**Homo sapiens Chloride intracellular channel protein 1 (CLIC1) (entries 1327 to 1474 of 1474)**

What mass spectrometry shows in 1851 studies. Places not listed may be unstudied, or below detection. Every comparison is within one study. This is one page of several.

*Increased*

• FT671 vs DMSO, undifferentiated [human SH-SY5Y neuroblastoma cells]: 1.9× (n=3)
• retinoic acid then retinoic acid plus TPA in 3% FBS for 6 days vs undifferentiated [human SH-SY5Y neuroblastoma cells]: 1.6× (n=3)
• SW620 vs SW480 cells [human SW620 colorectal adenocarcinoma cells vs human SW480 colorectal adenocarcinoma cells]: 1.5× (n=3)
• semantic dementia vs non-demented controls [laser-microdissected grey matter of temporal cortex from human post-mortem brain]: 2.5× (n=22)
• early-onset Alzheimer's disease vs age-matched cognitively unimpaired younger controls [post-mortem middle temporal lobe grey matter from human donors]: 1.8× (n=11)
• late-onset Alzheimer's disease vs age-matched cognitively unimpaired older controls [post-mortem middle temporal lobe grey matter from human donors]: 1.6× (n=31)
• prostratin vs untreated [human U1 promonocytic cells latently infected with HIV-1]: 1.3× (n=3)
• U266 EVs vs MM.1s EVs [extracellular vesicles from human U266 multiple myeloma cells vs extracellular vesicles from human MM.1s multiple myeloma cells]: 2.1× (n=3)
• MS chronic inactive lesion vs control white matter [laser-microdissected formalin-fixed post-mortem human brain tissue]: 12× (n=3)

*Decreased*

• about 31-33 weeks vs about 20 weeks of gestation [albumin-depleted amniotic fluid from pregnant women]: 1.4× (n=7)
• severe calcific aortic stenosis vs non-stenotic controls [aortic valve tissue from human patients]: 1.5× (n=9)
• EBV infection (2 days) vs uninfected [primary B cells isolated from human peripheral blood and cultured]: 1.4× (n=3)
• EBV infection (4 days) vs uninfected [primary B cells isolated from human peripheral blood and cultured]: 1.7× (n=3)
• EBV infection (7 days) vs uninfected [primary B cells isolated from human peripheral blood and cultured]: 1.6× (n=3)
• EBV infection (14 days) vs uninfected [primary B cells isolated from human peripheral blood and cultured]: 1.5× (n=3)
• EBV infection (28 days) vs uninfected [primary B cells isolated from human peripheral blood and cultured]: 1.4× (n=3)
• adipogenic differentiation (14 days) vs undifferentiated [human bone marrow-derived mesenchymal stromal cells expanded in culture]: 2.2× (n=5)
• complicated lesion vs atheromatous plaque [human carotid artery tissue]: quantified only in Atheroma (n=5)
• 96 h after BCR stimulation vs before stimulation [primary chronic lymphocytic leukemia B cells from peripheral blood of patients, cultured ex vivo]: 1.6× (n=6)
• wild-type anastellin (30 µM, 24 h) vs untreated [conditioned basal media from primary human coronary artery smooth muscle cells]: 2× (n=3)
• L37AY40A mutant anastellin (30 µM, 24 h) vs untreated [conditioned basal media from primary human coronary artery smooth muscle cells]: 2.2× (n=3)
• neurons vs neural progenitor cells [cortical neurons differentiated from human induced pluripotent stem cells vs neural progenitor cells differentiated from human induced pluripotent stem cells]: 5.8× (n=6)
• cortical organoids (IDMA medium) vs undifferentiated iPSCs [10-week cortical organoids differentiated from human induced pluripotent stem cells vs human induced pluripotent stem cells (UCLiOO017-A-1 line)]: 4× (n=3)
• cortical organoids (BrainPhys medium) vs undifferentiated iPSCs [10-week cortical organoids differentiated from human induced pluripotent stem cells vs human induced pluripotent stem cells (UCLiOO017-A-1 line)]: 3.8× (n=3)
• STM METTL3 inhibitor vs DMSO [cultured human cells]: 1.3× (n=4)
• conversion into adipocyte-like cells vs non-converted fibroblasts [normal human dermal fibroblasts cultured in vitro]: 1.7× (n=6)
• 14 days of differentiation (PBS) vs undifferentiated [human neural stem cells differentiated in culture for 14 days vs human neural stem cells in culture]: 3.1× (n=3)
• 30 days of differentiation vs undifferentiated stem cells [human neocortex-derived neuroepithelial stem cell cultures]: 3.1× (n=3)
• 60 days of differentiation vs undifferentiated stem cells [human neocortex-derived neuroepithelial stem cell cultures]: 3.1× (n=3)
• 90 days of differentiation vs undifferentiated stem cells [human neocortex-derived neuroepithelial stem cell cultures]: 3.3× (n=3)
• 120 days of differentiation vs undifferentiated stem cells [human neocortex-derived neuroepithelial stem cell cultures]: 2.3× (n=2)
• day 11 vs day 7 of culture [human hematopoietic stem cells cultured ex vivo]: 2× (n=4)
• MG132 (from 2 h after infection) vs no MG132, in vaccinia virus infection at 12 h [human HFFF-TERT fibroblasts]: 1.5× (n=3)
• PHLDA1 silencing vs control shRNA [human IMR-32 neuroblastoma cells stably transduced with shRNA lentivirus]: 1.5× (n=5)
• Ngn2-induced neurons (18 days) vs hiPSCs [human hiPSC-derived Ngn2-induced neurons vs human hiPSCs]: 1.8× (n=2)
• day 1 vs day 0 of neuronal differentiation [H9 human embryonic stem cells differentiating into induced neurons by NGN2 induction]: 1.4× (n=2)
• day 2 vs day 0 of neuronal differentiation [H9 human embryonic stem cells differentiating into induced neurons by NGN2 induction]: 1.8× (n=2)
• day 4 vs day 0 of neuronal differentiation [H9 human embryonic stem cells differentiating into induced neurons by NGN2 induction]: 2.2× (n=2)
• day 6 vs day 0 of neuronal differentiation [H9 human embryonic stem cells differentiating into induced neurons by NGN2 induction]: 2.7× (n=2); this study has 3 more such comparisons
• day 15 vs day 9 of differentiation [human iPSC-derived NGN2-induced glial-free excitatory neurons (igNeurons) differentiated from iPSCs]: 1.6× (n=3)
• iPSC 201B7 vs parental dermal fibroblasts [human induced pluripotent stem cells 201B7 vs human dermal fibroblasts HDF1388 in culture]: 2× (n=3)
• JC polyomavirus infection (day 28) vs mock infection [small extracellular vesicles from the supernatant of human iPSC-derived astrocytes]: 1.5× (n=4)
• day 60 vs day 5 of maturation, cTnC D65A mutant [human iPSC-derived cardiomyocytes]: 2.2× (n=3)
• day 3 of neuronal differentiation vs undifferentiated iPSCs [human KOLF2.1J iPSCs differentiated into neurons in culture]: 2.4× (n=5)
• day 7 of neuronal differentiation vs undifferentiated iPSCs [human KOLF2.1J iPSCs differentiated into neurons in culture]: 2× (n=5)
• day 7 of differentiation vs day 0 iPSCs [human Ff-I01 iPSCs differentiated into hepatocyte-like cells in 2D culture]: 1.4× (n=3)
• day 9 of differentiation vs day 0 iPSCs [human Ff-I01 iPSCs differentiated into hepatocyte-like cells in 2D culture]: 1.8× (n=3)
• day 11 of differentiation vs day 0 iPSCs [human Ff-I01 iPSCs differentiated into hepatocyte-like cells in 2D culture]: 2.2× (n=3)
• day 13 of differentiation vs day 0 iPSCs [human Ff-I01 iPSCs differentiated into hepatocyte-like cells in 2D culture]: 2.2× (n=3)
• day 17 of differentiation vs day 0 iPSCs [human Ff-I01 iPSCs differentiated into hepatocyte-like cells in 2D culture]: 2.9× (n=2)
• chromophobe renal cell carcinoma tumour vs adjacent healthy kidney tissue [adjacent non-tumour kidney tissue from patients with chromophobe renal cell carcinoma]: 1.9× (n=10)
• differentiation day 2 (48 h) vs proliferating myoblasts (day -1) [immortalized human KM155C25 skeletal muscle satellite cells]: 1.4× (n=3)
• differentiation day 3 (72 h) vs proliferating myoblasts (day -1) [immortalized human KM155C25 skeletal muscle satellite cells]: 1.6× (n=3)
• differentiation day 4 (96 h) vs proliferating myoblasts (day -1) [immortalized human KM155C25 skeletal muscle satellite cells]: 1.7× (n=3)
• hepatocellular carcinoma vs intrahepatic cholangiocarcinoma on normal liver [fresh-frozen tumour tissue from patients with liver or bile duct cancers]: 1.9× (n=6)
• LNCaP prostate cancer cells vs benign RWPE-1 cells, both in MEM [human LNCaP prostate cancer cells vs human RWPE-1 benign prostate epithelial cells]: 2× (n=3)
• co-culture with neural progenitor cells vs spheroids alone [human MCF-7 breast cancer cells FACS-sorted from 3D spheroids]: 1.7× (n=4)
• 3T3-L1A-derived extracellular vesicles (2 µg/ml, 48 h) vs untreated [human MCF-7 breast cancer cells]: 1.6× (n=9)
• 100 nM crenolanib vs DMSO control [extracellular vesicles secreted by human MOLM-14 acute myeloid leukemia cells]: 2.9× (n=3)
• 10 nM crenolanib plus 50 nM HPI-1 vs DMSO control [extracellular vesicles secreted by human MOLM-14 acute myeloid leukemia cells]: 2.3× (n=3)
• day 10 vs day 1 of differentiation, without IGF1 [primary human myotubes differentiated in culture from skeletal muscle myoblasts in serum-free medium]: 1.5× (n=4)
• ALKAL2 with lorlatinib vs ALKAL2 alone, 24 h [human NB1 neuroblastoma cells]: 1.4× (n=2)
• crenolanib vs PDGFB [conditioned medium of human pancreatic stellate cells]: 2.1× (n=3)
• 500 nM brequinar (7 days) vs DMSO [human PaTu-8902 pancreatic cancer cells]: 1.5× (n=3)
• 0.22 um filtration vs non-processed [stimulated whole saliva pooled from healthy adult volunteers]: 4× (n=3)
• 0.45 um filtration vs non-processed [stimulated whole saliva pooled from healthy adult volunteers]: 3.8× (n=3)
• rosiglitazone vs DMSO (4 days) [in vitro differentiated human SGBS adipocytes]: 1.5× (n=4)
• leiomyosarcoma vs undifferentiated pleomorphic sarcoma [formalin-fixed paraffin-embedded soft tissue sarcoma tumours from patients]: 1.8× (n=10)
• Sjögren's syndrome dry eye vs healthy subjects [tear fluid collected on Schirmer strips from human adults]: 3.5× (n=6)
• TA shRNA knockdown vs wild type (10 days) [human WaGa Merkel cell carcinoma cells]: 1.6× (n=3)
• etoposide-resistant WERI-ETOR vs parental WERI-RB1 [human WERI-RB1 retinoblastoma cells]: 1.9× (n=5)

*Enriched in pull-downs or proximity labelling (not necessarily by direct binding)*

• HA-SARS-CoV-2 ORF3 pull-down vs control pull-down [anti-HA pull-downs from human A549 cells expressing HA-tagged viral proteins]: 2.8× (n=4)
• extracellular vesicles vs conditioned medium [extracellular vesicles from primary human dermal fibroblasts cultured in serum-free medium vs conditioned medium of primary human dermal fibroblasts cultured in serum-free medium]: 4.6× (n=3)
• RBM42-APEX2 pull-down vs parental control without APEX2, untreated [streptavidin pull-downs of biotinylated nuclear proteins from human HCT116 cells]: 2.9× (n=3)
• RBM42-APEX2 pull-down vs parental control without APEX2, both etoposide-treated [streptavidin pull-downs of biotinylated nuclear proteins from human HCT116 cells]: 2.7× (n=3)
• anti-p62 immunoprecipitation vs IgG control, parental cells with bafilomycin A1 [immunoprecipitates from human HCT116 colon carcinoma cells]: quantified only in WT p62 BafA1 (n=4)
• BmTyr with Cu labeling vs untransfected [human HEK293T cells, nucleus proximity-labeling samples]: 5.3× (n=3)
• AIFM1-HA pull-down vs mock [anti-HA pull-downs from human HEK293T AIFM1 knockout cells]: quantified only in AIFM1-HA (n=4)
• IFNAR1-TurboID vs Lyn11-GFP-TurboID, both with IFN-α2 for 60 min [streptavidin pull-downs of biotinylated proteins from human MRC-5/hTERT lung fibroblasts expressing TurboID fusions]: quantified only in IFNAR1 60 min (n=3)
• EVI1 IP vs IgG IP, in 4x PLASS control cells [anti-EVI1 immunoprecipitates from nuclear lysates of human MUTZ3 cells vs IgG control immunoprecipitates from nuclear lysates of human MUTZ3 cells]: quantified only in EVI1 IP PLASS (n=3)
• anti-GR pull-down vs rabbit IgG pull-down, vehicle-treated cells [chromatin RIME pull-downs from human NALM6 B-cell acute lymphoblastic leukemia cells]: quantified only in GR vehicle (n=3)
• endocytosed biotinylated capture vs control capture, hypoxia [streptavidin pull-downs from patient-derived glioblastoma culture U3017MG]: 5× (n=3)
• anti-TBC1D4 pull-down (basal) vs control IgG [anti-TBC1D4 immunoprecipitates from human skeletal muscle]: quantified only in Basal (n=4)
• anti-TBC1D4 pull-down (insulin-stimulated) vs control IgG [anti-TBC1D4 immunoprecipitates from human skeletal muscle]: quantified only in Insulin (n=4)
• basolateral biotinylated pull-down vs non-biotinylated background [NeutrAvidin pull-downs from polarized human T84 cell monolayers on transwell inserts]: 3.8× (n=4)
• TRF2 ChIP vs IgG ChIP [anti-telomere-factor ChIP pull-downs of crosslinked chromatin from human U2OS cells]: quantified only in TRF2 ChIP (n=4)
• TRF2 ChIP vs IgG ChIP [anti-TRF2 ChIP from crosslinked human U2OS cells vs anti-IgG ChIP from crosslinked human U2OS cells]: quantified only in TRF2 ChIP (n=4)

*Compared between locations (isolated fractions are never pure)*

• embryonal carcinoma cells vs foreskin fibroblasts [Homo sapiens]: 2× lower (n=3)
• primary adipocytes vs stromal vascular fraction [Homo sapiens]: 2.2× lower (n=7)
• anion exchange early peak vs protein extract [guanidine-HCl extracts of thoracic aortic aneurysm tissue from patients]: 2.3× higher (n=3)
• anion exchange late peak vs early peak [guanidine-HCl extracts of thoracic aortic aneurysm tissue from patients]: 1.5× lower (n=3)
• heparin cation exchange peak vs protein extract [guanidine-HCl extracts of thoracic aortic aneurysm tissue from patients]: 2× lower (n=4)
• EV-rich SEC fraction vs bulk protein SEC fraction [Homo sapiens ascites]: 23× higher (n=12)
• density fraction 8 vs fraction 1 [extracellular vesicles isolated by density gradient from postmortem brain tissue of individuals with Alzheimer's disease]: 2× lower (n=5)
• immune-enriched vs tumor-enriched cellular neighborhood [archival FFPE triple-negative breast cancer tissue, laser-microdissected cellular neighborhoods]: 1.6× higher (n=4)
• P1 subpopulation vs unfractionated bulk sEVs [Homo sapiens cardiac progenitor cells extracellular vesicles]: 2.1× higher (n=4)
• P1 vs P2 subpopulation [small extracellular vesicles from human cardiac progenitor cell cultures, SEC-separated]: 3.3× higher (n=4)
• nucleus vs cytosol, resting cells [Homo sapiens CD4+ T cells]: 5.3× lower (n=3)
• membrane/organelle fraction vs cytosol, resting cells [Homo sapiens CD4+ T cells]: 4.3× lower (n=3)
• isolated cerebral vessels vs bulk cortical tissue [cortical brain tissue of healthy adult humans]: 3.6× higher (n=4)
• cortical plate vs ventricular zone [microdissected layers of human developing neocortex]: 3.6× lower (n=4, technical repeats)
• nucleus vs cytoplasm in mock-infected cells [Homo sapiens cultured cells]: 6.1× lower (n=4)
• cultured fibroblasts vs cultured keratinocytes [Homo sapiens]: 3.4× higher (n=5)
• dermal interstitial fluid vs blood plasma [Homo sapiens]: 5.7× higher (n=5)
• non-vesicular fraction vs small EVs [conditioned medium of human DiFi colorectal cancer cells grown in a 3D hollow-fiber bioreactor]: quantified only in Small EVs (n=4)
• dorsal subventricular zone vs cerebral cortex [formalin-fixed paraffin-embedded mid-gestation human fetal brain tissue (14-16 gestational weeks)]: 2.8× higher (n=6)
• embryonic stem cells vs foreskin fibroblasts [Homo sapiens]: 2× lower (n=3)
• fibroblasts vs iPSCs [Homo sapiens]: 2.1× higher (n=3)
• foreskin fibroblasts vs H9 embryonic stem cells [Homo sapiens]: 2.1× higher (n=3)
• foreskin fibroblasts vs HS980 embryonic stem cells [Homo sapiens]: 2.6× higher (n=3)
• nuclear vs cytoplasmic fraction, mock-infected [Homo sapiens foreskin fibroblasts]: 10× lower (n=3)
• nuclear fraction vs cytoplasmic fraction [Homo sapiens HEK293F cells]: 3.6× lower (n=4)
• microsomes vs cell lysate [human HEK293T cells expressing cleavable epitope-tagged REEP5]: 1.7× lower (n=3)
• microsomes vs cell lysate [human HEK293T cells expressing cleavable epitope-tagged SEC61b]: 1.8× lower (n=3)
• hepatic stellate cells vs hepatocytes [Homo sapiens]: 9.6× higher (n=3)
• HT-29 cells vs iPSCs [Homo sapiens]: 2× higher (n=3)
• Huh-7 Lunet hepatoma cells vs HEK293 cells [Homo sapiens]: 3.6× higher (n=4)
• HUVECs vs iPSCs [Homo sapiens]: 4.2× higher (n=3)
• KURAMOCHI vs NIHOVCAR3 cells [Homo sapiens]: 1.9× higher (n=6)
• liver sinusoidal endothelial cells vs hepatocytes [Homo sapiens]: 14× higher (n=3)
• MCF-7 vs HEK293 cells [Homo sapiens]: 2.1× higher (n=3)
• MDA-MB-231 exosomes vs MCF7 exosomes [Homo sapiens extracellular vesicles]: 4.2× higher (n=4)
• MDA-MB-453 exosomes vs MCF7 exosomes [Homo sapiens extracellular vesicles]: 4.8× higher (n=4)
• monocytes vs CD8+ T cells [Homo sapiens]: 1.8× higher (n=4)
• nucleus vs whole cell input [human neural stem cells]: 3.1× lower (n=4)
• nucleus vs cytosol [human neural stem cells]: 4× lower (n=4)
• hSYN1::dTomato+ neurons vs SOX2::EGFP+ progenitors at day 40 [Homo sapiens]: 1.5× lower (n=3)
• ductal organoids vs exocrine tissue [Homo sapiens]: 4.3× higher (n=2)
• regulatory T cells vs conventional CD4+ T cells [Homo sapiens]: 1.6× higher (n=3)
• RKO cells vs iPSCs [Homo sapiens]: 1.9× higher (n=3)
• skull vs vertebra [Homo sapiens]: 1.8× lower (n=15)
• small extracellular vesicles vs cell lysate [human SW480 colorectal cancer cells]: 4.1× higher (n=3)
• large extracellular vesicles vs cell lysate [human SW480 colorectal cancer cells]: 4.9× higher (n=3)
• small membrane-bound remnants vs cell lysate [human SW480 colorectal cancer cells]: 2.1× higher (n=3)
• small extracellular vesicles vs cell lysate [human SW620 colorectal cancer cells]: 6.9× higher (n=3)
• large extracellular vesicles vs cell lysate [human SW620 colorectal cancer cells]: 6.1× higher (n=3)
• small membrane-bound remnants vs cell lysate [human SW620 colorectal cancer cells]: 2.3× higher (n=3)
• extracellular vesicles vs whole cell lysate [Homo sapiens trophectoderm stem cells]: 2.6× higher (n=6)
• U-937 cells vs Jurkat cells [Homo sapiens]: 3.3× higher (n=3, technical repeats)
• whole adipose tissue vs stromal vascular fraction [Homo sapiens]: 1.7× lower (n=7)

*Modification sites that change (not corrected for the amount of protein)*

• K13 acetylation (O00299): HDAC3 knockout with catalytically inactive HDAC3 vs wild type [human HAP1 cells]: 1.5× higher (n=3)
• K49 acetylation (O00299): KANSL2 knockout vs wild type [human JJN3 multiple myeloma cells]: 2.2× higher (n=4)
• S121 phosphorylation (O00299): cisplatin for 24 h vs untreated, V5 control cells [human OVCAR5 ovarian cancer cells]: quantified only in V5 untreated (n=4)
• S146 phosphorylation (O00299): CRP-XL (10 µg/ml, 5 min) vs resting [washed blood platelets from healthy adult volunteers]: 1.8× higher (n=5)
• S156 phosphorylation (O00299): CRP-XL (10 µg/ml, 5 min) vs resting [washed blood platelets from healthy adult volunteers]: 2× higher (n=5)
• S156 phosphorylation (O00299): overnight delay vs direct processing, both snap-frozen [mononuclear cells from acute myeloid leukemia patient blood, snap-frozen]: quantified only in overnight, snap-frozen (n=2)
• S156 phosphorylation (O00299): MRTX1257 (24 h) vs DMSO [human MIA PaCa-2 pancreatic cancer cells]: 1.3× higher (n=4)
• T155 phosphorylation (O00299): CRP-XL (10 µg/ml, 5 min) vs resting [washed blood platelets from healthy adult volunteers]: 3.1× higher (n=5)